# Mus musculus Protein FAM110A (Fam110a)

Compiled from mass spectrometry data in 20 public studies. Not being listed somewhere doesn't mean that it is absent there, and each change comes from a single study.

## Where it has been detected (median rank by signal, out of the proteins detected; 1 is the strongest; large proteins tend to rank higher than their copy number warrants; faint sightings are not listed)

• glomerulus: rank 2500 of 6300 (1 study)
• intestinal crypts: rank 2200 of 4100 (1 study)
• T-cell blasts: rank 2600 of 4100 (1 study)
• embryonic cerebral cortex: rank 3600 of 6200 (2 studies, 3500 to 3700)
• neural progenitor cells: rank 3900 of 6300 (1 study)
• kidney glomerulus: rank 5200 of 8800 (1 study)
• colon: rank 5800 of 9400 (2 studies, 4800 to 6800)
• lung: rank 6100 of 9700 (1 study)
• testis: rank 5700 of 8400 (1 study)
• glomeruli: rank 6300 of 9700 (1 study)

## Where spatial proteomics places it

• plasma membrane (UniProt gives cytoplasm and cytoskeleton): liver

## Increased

• FOXK1 overexpression vs empty vector, both activated with CD3/CD28 for 48 h — primary CD4+ T cells from mice transduced with a Foxk1 vector vs primary CD4+ T cells from mice transduced with an empty vector — 1.8× (n=4)
• CD3/CD28 activation for 48 h vs non-stimulated, empty vector — primary CD4+ T cells from mice transduced with an empty vector — 1.8× (n=4)
• Kras G12D induction (doxycycline 24 h) vs uninduced — organic phase (non-RNA-bound) protein fraction (OOPS) of mouse iKras pancreatic ductal adenocarcinoma cells — 2.3× (n=8)
• Foxn1 overexpression vs GFP control, both in hypoxia — cultured mouse keratinocytes co-cultured with dermal fibroblasts — 2.9×

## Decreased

• 200 nM halofuginone (5 h) vs untreated, in eIF2α A/A cells — mouse embryonic fibroblasts with non-phosphorylatable eIF2α (S51A, A/A) — 1.3× (n=2)

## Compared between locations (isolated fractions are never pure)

• nucleus vs cytosol — mouse neural stem cells — 1.6× higher (n=4)

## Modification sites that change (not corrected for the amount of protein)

• S116 phosphorylation (Q8R184): p38a deletion (4-hydroxytamoxifen) vs ethanol vehicle — mouse mammary tumour cells with a conditional p38a (Mapk14) allele, SILAC-labelled cultures, phosphopeptide-enriched — 2.3× higher (n=7)
• S119 phosphorylation (Q8R184): p38a deletion (4-hydroxytamoxifen) vs ethanol vehicle — mouse mammary tumour cells with a conditional p38a (Mapk14) allele, SILAC-labelled cultures, phosphopeptide-enriched — 2.2× higher (n=7)
• S119 phosphorylation (Q8R184): Fgfr2 lacking exon 18 overexpression vs GFP — mouse NMuMG mammary epithelial cells stably expressing the indicated construct — 1.6× higher (n=4)
• S119 phosphorylation (Q8R184): Fgfr2 lacking exon 18 fused to Bicc1 vs full-length Fgfr2 fused to Bicc1 — mouse NMuMG mammary epithelial cells stably expressing the indicated construct — 2.1× higher (n=3)
• S7 phosphorylation (Q8R184): etoposide (0.5 µM, 4 h) vs untreated — mouse embryonic stem cells grown in SILAC medium — 1.9× lower (n=2)